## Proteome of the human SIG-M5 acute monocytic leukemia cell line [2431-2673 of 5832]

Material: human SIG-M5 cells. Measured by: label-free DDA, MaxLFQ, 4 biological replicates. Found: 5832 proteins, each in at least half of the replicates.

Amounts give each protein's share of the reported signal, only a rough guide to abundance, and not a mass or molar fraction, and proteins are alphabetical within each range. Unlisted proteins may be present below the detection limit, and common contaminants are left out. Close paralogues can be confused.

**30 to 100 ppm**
Aladin (AAAS) [Q9NRG9]; Adhesion G protein-coupled receptor E5 (ADGRE5) [P48960]; Adenylate kinase 4, mitochondrial (AK4) [P27144]; A-kinase anchor protein 1, mitochondrial (AKAP1) [Q92667]; Anaphase-promoting complex subunit 7 (ANAPC7) [Q9UJX3]; Rabankyrin-5 (ANKFY1) [Q9P2R3]; AP-3 complex subunit sigma-1 (AP3S1) [Q92572]; ADP-ribosylation factor GTPase-activating protein 1 (ARFGAP1) [Q8N6T3]; Serine-protein kinase ATM (ATM) [Q13315]; Transcriptional regulator ATRX (ATRX) [P46100]; Azurocidin (AZU1) [P20160]; BRISC and BRCA1-A complex member 1 (BABAM1) [Q9NWV8]; BRISC and BRCA1-A complex member 2 (BABAM2) [Q9NXR7]; Flavin reductase (NADPH) (BLVRB) [P30043]; Golgi-resident adenosine 3',5'-bisphosphate 3'-phosphatase (BPNT2) [Q9NX62]; Leydig cell tumor 10 kDa protein homolog (C19orf53) [Q9UNZ5]; UPF0488 protein C8orf33 (C8orf33) [Q9H7E9]; Calcium-binding and coiled-coil domain-containing protein 2 (CALCOCO2) [Q13137]; Calcium-regulated heat-stable protein 1 (CARHSP1) [Q9Y2V2]; Probable cysteine--tRNA ligase, mitochondrial (CARS2) [Q9HA77]; Coiled-coil domain-containing protein 137 (CCDC137) [Q6PK04]; Coiled-coil domain-containing protein 43 (CCDC43) [Q96MW1]; Mitochondrial potassium channel (CCDC51) [Q96ER9]; Leukocyte surface antigen CD53 (CD53) [P19397]; Cyclin-dependent kinase 2 (CDK2) [P24941]; Cyclin-dependent kinase 4 (CDK4) [P11802]; Ceramide synthase 2 (CERS2) [Q96G23]; Complement factor D (CFD) [P00746]; Coiled-coil-helix-coiled-coil-helix domain-containing protein 2 (CHCHD2/CHCHD2P9) [Q9Y6H1]; Chromodomain-helicase-DNA-binding protein 2 (CHD2) [O14647].
Chitinase domain-containing protein 1 (CHID1) [Q9BWS9]; Charged multivesicular body protein 1a (CHMP1A) [Q9HD42]; CDGSH iron-sulfur domain-containing protein 1 (CISD1) [Q9NZ45]; Citron Rho-interacting kinase (CIT) [O14578]; Cytochrome c oxidase assembly factor 7 (COA7) [Q96BR5]; Cytochrome c oxidase subunit 6A1, mitochondrial (COX6A1) [P12074]; Carboxypeptidase D (CPD) [O75976]; Cysteine-rich protein 1 (CRIP1) [P50238]; Cullin-4B (CUL4B) [Q13620]; DDB1- and CUL4-associated factor 7 (DCAF7) [P61962]; DCN1-like protein 1 (DCUN1D1) [Q96GG9]; Probable ATP-dependent RNA helicase DDX41 (DDX41) [Q9UJV9]; Dihydroorotate dehydrogenase (quinone), mitochondrial (DHODH) [Q02127]; Deoxyhypusine hydroxylase (DOHH) [Q9BU89]; Dolichol-phosphate mannosyltransferase subunit 1 (DPM1) [O60762]; Protein Dr1 (DR1) [Q01658]; Desmocollin-2 (DSC2) [Q02487]; Enoyl-CoA delta isomerase 1, mitochondrial (ECI1) [P42126]; Enolase-phosphatase E1 (ENOPH1) [Q9UHY7]; Transcription and mRNA export factor ENY2 (ENY2) [Q9NPA8]; Exocyst complex component 2 (EXOC2) [Q96KP1]; Exocyst complex component 3 (EXOC3) [O60645]; Exocyst complex component 5 (EXOC5) [O00471]; Exosome complex component RRP42 (EXOSC7) [Q15024]; F5H0B0; Acyl-CoA 6-desaturase (FADS2) [O95864]; FAS-associated factor 1 (FAF1) [Q9UNN5]; Fanconi anemia group D2 protein (FANCD2) [Q9BXW9]; Ferrochelatase, mitochondrial (FECH) [P22830]; FK506-binding protein 15 (FKBP15) [Q5T1M5].
FLYWCH family member 2 (FLYWCH2) [Q96CP2]; Protein farnesyltransferase/geranylgeranyltransferase type-1 subunit alpha (FNTA) [P49354]; Protein FRG1 (FRG1) [Q14331]; Protein furry homolog-like (FRYL) [O94915]; Ferritin heavy chain (FTH1) [P02794]; Ferritin light chain (FTL) [P02792]; GA-binding protein alpha chain (GABPA) [Q06546]; Glutaryl-CoA dehydrogenase, mitochondrial (GCDH) [Q92947]; Guanine nucleotide-binding protein subunit alpha-13 (GNA13) [Q14344]; Guanine nucleotide-binding protein G(i) subunit alpha-3 (GNAI3) [P08754]; Guanine nucleotide-binding protein G(I)/G(S)/G(T) subunit beta-2 (GNB2) [P62879]; Guanine nucleotide-binding protein-like 1 (GNL1) [P36915]; N-acetylglucosamine-6-sulfatase (GNS) [P15586]; Golgin subfamily A member 2 (GOLGA2) [Q08379]; Glutathione peroxidase 7 (GPX7) [Q96SL4]; Glycogen synthase kinase-3 beta (GSK3B) [P49841]; Gelsolin (GSN) [P06396]; Transcription initiation factor IIE subunit beta (GTF2E2) [P29084]; GTP-binding protein 1 (GTPBP1) [O00178]; Hydroxyacylglutathione hydrolase, mitochondrial (HAGH) [Q16775]; Haloacid dehalogenase-like hydrolase domain-containing protein 2 (HDHD2) [Q9H0R4]; 3-hydroxyisobutyrate dehydrogenase, mitochondrial (HIBADH) [P31937]; Histamine N-methyltransferase (HNMT) [P50135]; Protein Hook homolog 3 (HOOK3) [Q86VS8]; Heat shock factor protein 1 (HSF1) [Q00613]; Immunoglobulin-binding protein 1 (IGBP1) [P78318]; 2-hydroxyacyl-CoA lyase 2 (ILVBL) [A1L0T0]; Integrator complex subunit 5 (INTS5) [Q6P9B9]; Isochorismatase domain-containing protein 1 (ISOC1) [Q96CN7]; IST1 homolog (IST1) [P53990].
Sickle tail protein homolog (KIAA1217) [Q5T5P2]; Histone-lysine N-methyltransferase 2C (KMT2C) [Q8NEZ4]; Serine beta-lactamase-like protein LACTB, mitochondrial (LACTB) [P83111]; Endoribonuclease LACTB2 (LACTB2) [Q53H82]; La-related protein 7 (LARP7) [Q4G0J3]; Linker for activation of T-cells family member 2 (LAT2) [Q9GZY6]; Lysocardiolipin acyltransferase 1 (LCLAT1) [Q6UWP7]; RNA polymerase-associated protein LEO1 (LEO1) [Q8WVC0]; LIM domain-containing protein 2 (LIMD2) [Q9BT23]; Leupaxin (LPXN) [O60711]; DISP complex protein LRCH3 (LRCH3) [Q96II8]; Leucine-rich repeat and calponin homology domain-containing protein 4 (LRCH4) [O75427]; Protein LSM12 (LSM12) [Q3MHD2]; U6 snRNA-associated Sm-like protein LSm2 (LSM2) [Q9Y333]; Protein LTV1 homolog (LTV1) [Q96GA3]; Lymphocyte antigen 75 (LY75) [O60449]; Complex III assembly factor LYRM7 (LYRM7) [Q5U5X0]; Lysosomal-trafficking regulator (LYST) [Q99698]; Protein MAK16 homolog (MAK16) [Q9BXY0]; Dual specificity mitogen-activated protein kinase kinase 1 (MAP2K1) [Q02750]; Mitogen-activated protein kinase kinase kinase kinase 4 (MAP4K4) [O95819]; MAP7 domain-containing protein 3 (MAP7D3) [Q8IWC1]; Multiple coagulation factor deficiency protein 2 (MCFD2) [Q8NI22]; Protein-L-histidine N-pros-methyltransferase (METTL9) [Q9H1A3]; Large ribosomal subunit protein uL3m (MRPL3) [P09001]; Large ribosomal subunit protein uL30m (MRPL30) [Q8TCC3]; Large ribosomal subunit protein uL4m (MRPL4) [Q9BYD3]; Large ribosomal subunit protein mL43 (MRPL43) [Q8N983]; Large ribosomal subunit protein mL62 (MRPL58) [Q14197]; Small ribosomal subunit protein mS25 (MRPS25) [P82663].
Large ribosomal subunit protein mL65 (MRPS30) [Q9NP92]; Ribosome-recycling factor, mitochondrial (MRRF) [Q96E11]; Cytochrome c oxidase subunit 3 (MT-CO3) [P00414]; Alpha-N-acetylgalactosaminidase (NAGA) [P17050]; Nibrin (NBN) [O60934]; Condensin-2 complex subunit D3 (NCAPD3) [P42695]; Kinetochore protein NDC80 homolog (NDC80) [O14777]; NADH dehydrogenase [ubiquinone] 1 alpha subcomplex subunit 12 (NDUFA12) [Q9UI09]; NADH dehydrogenase [ubiquinone] 1 beta subcomplex subunit 5, mitochondrial (NDUFB5) [O43674]; Neudesin (NENF) [Q9UMX5]; Protein NipSnap homolog 1 (NIPSNAP1) [Q9BPW8]; Protein NipSnap homolog 3A (NIPSNAP3A) [Q9UFN0]; Nucleolar protein 10 (NOL10) [Q9BSC4]; Nucleolar protein 9 (NOP9) [Q86U38]; 28S rRNA (cytosine-C(5))-methyltransferase (NSUN5) [Q96P11]; 5'(3')-deoxyribonucleotidase, cytosolic type (NT5C) [Q8TCD5]; Cytosolic purine 5'-nucleotidase (NT5C2) [P49902]; Cytosolic Fe-S cluster assembly factor NUBP2 (NUBP2) [Q9Y5Y2]; NudC domain-containing protein 2 (NUDCD2) [Q8WVJ2]; NudC domain-containing protein 3 (NUDCD3) [Q8IVD9]; Nucleoporin NUP35 (NUP35) [Q8NFH5]; Nucleoporin p58/p45 (NUP58) [Q9BVL2]; Nucleolar and spindle-associated protein 1 (NUSAP1) [Q9BXS6]; Prolyl 3-hydroxylase OGFOD1 (OGFOD1) [Q8N543]; Protein OS-9 (OS9) [Q13438]; Prolyl 3-hydroxylase 1 (P3H1) [Q32P28]; Propionyl-CoA carboxylase alpha chain, mitochondrial (PCCA) [P05165]; Pre-mRNA cleavage complex 2 protein Pcf11 (PCF11) [O94913]; Phosducin-like protein 3 (PDCL3) [Q9H2J4]; Peroxisomal membrane protein 11B (PEX11B) [O96011].
Prefoldin subunit 4 (PFDN4) [Q9NQP4]; GPI-anchor transamidase component PIGT (PIGT) [Q969N2]; Phosphatidylinositol 4,5-bisphosphate 3-kinase catalytic subunit delta isoform (PIK3CD) [O00329]; Phosphatidylinositol 5-phosphate 4-kinase type-2 alpha (PIP4K2A) [P48426]; 1-phosphatidylinositol 4,5-bisphosphate phosphodiesterase beta-2 (PLCB2) [Q00722]; 1-phosphatidylinositol 4,5-bisphosphate phosphodiesterase gamma-1 (PLCG1) [P19174]; RNA-binding protein PNO1 (PNO1) [Q9NRX1]; DNA polymerase delta subunit 2 (POLD2) [P49005]; Periphilin-1 (PPHLN1) [Q8NEY8]; Peptidyl-prolyl cis-trans isomerase-like 4 (PPIL4) [Q8WUA2]; Neurabin-2 (PPP1R9B) [Q96SB3]; Polyglutamine-binding protein 1 (PQBP1) [O60828]; DNA primase large subunit (PRIM2) [P49643]; cAMP-dependent protein kinase catalytic subunit beta (PRKACB) [P22694]; 5'-AMP-activated protein kinase subunit gamma-1 (PRKAG1) [P54619]; Serine/threonine-protein kinase PRP4 homolog (PRP4K) [Q13523]; Protein PRRC1 (PRRC1) [Q96M27]; Proteasome subunit beta type-9 (PSMB9) [P28065]; Proteasome inhibitor PI31 subunit (PSMF1) [Q92530]; Proteasome assembly chaperone 2 (PSMG2) [Q969U7]; Tyrosine-protein phosphatase non-receptor type 23 (PTPN23) [Q9H3S7]; Receptor-type tyrosine-protein phosphatase eta (PTPRJ) [Q12913]; Pumilio homolog 1 (PUM1) [Q14671]; Pyrroline-5-carboxylate reductase 3 (PYCR3) [Q53H96]; Dihydropteridine reductase (QDPR) [P09417]; Transcriptional regulator QRICH1 (QRICH1) [Q2TAL8]; Ras-related protein Rap-2b (RAP2B) [P61225]; RAS protein activator like-3 (RASAL3) [Q86YV0]; RNA-binding protein 42 (RBM42) [Q9BTD8]; RNA-binding protein 5 (RBM5) [P52756].
Reticulocalbin-2 (RCN2) [Q14257]; Protein RER1 (RER1) [O15258]; Chaperone Ric-8A (RIC8A) [Q9NPQ8]; Regulation of nuclear pre-mRNA domain-containing protein 1A (RPRD1A) [Q96P16]; Ras-responsive element-binding protein 1 (RREB1) [Q92766]; Runt-related transcription factor 1 (RUNX1) [Q01196]; Protein S100-P (S100P) [P25815]; Small COPII coat GTPase SAR1B (SAR1B) [Q9Y6B6]; Ribosome maturation protein SBDS (SBDS) [Q9Y3A5]; Secretory carrier-associated membrane protein 2 (SCAMP2) [O15127]; Syntenin-1 (SDCBP) [O00560]; Protein transport protein Sec24A (SEC24A) [O95486]; Selenoprotein H (SELENOH) [Q8IZQ5]; SHC-transforming protein 1 (SHC1) [P29353]; High affinity cationic amino acid transporter 1 (SLC7A1) [P30825]; Large neutral amino acids transporter small subunit 1 (SLC7A5) [Q01650]; SWI/SNF-related matrix-associated actin-dependent regulator of chromatin subfamily A member 2 (SMARCA2) [P51531]; Vacuolar-sorting protein SNF8 (SNF8) [Q96H20]; Signal peptidase complex subunit 3 (SPCS3) [P61009]; Maspardin (SPG21) [Q9NZD8]; RNA polymerase II subunit A C-terminal domain phosphatase SSU72 (SSU72) [Q9NP77]; Signal transducing adapter molecule 1 (STAM) [Q92783]; STAM-binding protein (STAMBP) [O95630]; Signal transducer and activator of transcription 2 (STAT2) [P52630]; Signal transducer and activator of transcription 5A (STAT5A) [P42229]; Stimulator of interferon genes protein (STING1) [Q86WV6]; Stomatin (STOM) [P27105]; Syntaxin-7 (STX7) [O15400]; Polycomb protein SUZ12 (SUZ12) [Q15022]; Nesprin-1 (SYNE1) [Q8NF91].
Synaptogyrin-2 (SYNGR2) [O43760]; Transforming acidic coiled-coil-containing protein 1 (TACC1) [O75410]; Tapasin (TAPBP) [O15533]; Deoxyribonuclease TATDN1 (TATDN1) [Q6P1N9]; THO complex subunit 6 (THOC6) [Q86W42]; Complex I assembly factor TIMMDC1, mitochondrial (TIMMDC1) [Q9NPL8]; Thymidine kinase (TK1) [K7ERV3]; Transmembrane emp24 domain-containing protein 7 (TMED7/TICAM2) [Q9Y3B3]; Mechanosensitive cation channel TMEM63A (TMEM63A) [O94886]; Torsin-1A-interacting protein 2 (TOR1AIP2) [Q8NFQ8]; Trafficking protein particle complex subunit 8 (TRAPPC8) [Q9Y2L5]; TP53-regulated inhibitor of apoptosis 1 (TRIAP1) [O43715]; E3 ubiquitin-protein ligase TRIM33 (TRIM33) [Q9UPN9]; Thyroid receptor-interacting protein 6 (TRIP6) [Q15654]; Tetratricopeptide repeat protein 4 (TTC4) [O95801]; Ubiquitin-associated protein 2 (UBAP2) [Q5T6F2]; Ubiquitin conjugation factor E4 A (UBE4A) [Q14139]; Ubiquitin-like domain-containing CTD phosphatase 1 (UBLCP1) [Q8WVY7]; UBX domain-containing protein 4 (UBXN4) [Q92575]; Unhealthy ribosome biogenesis protein 2 homolog (URB2) [Q14146]; Ubiquitin carboxyl-terminal hydrolase 36 (USP36) [Q9P275]; Ubiquitin carboxyl-terminal hydrolase 48 (USP48) [Q86UV5]; Protein virilizer homolog (VIRMA) [Q69YN4]; Vacuolar protein sorting-associated protein 11 homolog (VPS11) [Q9H270]; VPS35 endosomal protein-sorting factor-like (VPS35L) [Q7Z3J2]; Vacuolar protein-sorting-associated protein 36 (VPS36) [Q86VN1]; WD repeat-containing protein 26 (WDR26) [Q9H7D7]; WD repeat-containing protein 55 (WDR55) [Q9H6Y2]; WD repeat-containing protein 70 (WDR70) [Q9NW82]; Bifunctional 3'-5' exonuclease/ATP-dependent helicase WRN (WRN) [Q14191].
YTH domain-containing protein 1 (YTHDC1) [Q96MU7]; Zinc finger C3HC-type protein 1 (ZC3HC1) [Q86WB0]; Zinc finger matrin-type protein 2 (ZMAT2) [Q96NC0].